SYT2 (Synaptotagmin), Macaca fascicularis

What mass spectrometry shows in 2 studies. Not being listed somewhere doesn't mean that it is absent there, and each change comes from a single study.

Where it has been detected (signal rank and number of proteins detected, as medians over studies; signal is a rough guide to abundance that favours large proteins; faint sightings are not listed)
• spinal cord | #700 of 5200 (1 study)
• cerebral cortex | #1100 of 5300 (1 study)

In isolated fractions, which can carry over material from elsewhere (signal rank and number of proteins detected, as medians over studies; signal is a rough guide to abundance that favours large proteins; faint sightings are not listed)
• cerebral cortex, synaptosomes | #710 of 7900 (1 study)